# phf24 PHD finger protein 24, Danio rerio

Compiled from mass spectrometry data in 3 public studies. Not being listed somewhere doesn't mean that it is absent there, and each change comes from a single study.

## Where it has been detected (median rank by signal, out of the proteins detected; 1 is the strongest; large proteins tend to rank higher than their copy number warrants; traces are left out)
telencephalon	#420 of 700 (1 study)
larva	#2900 of 6000 (1 study)
embryo	#3500 of 7700 (1 study)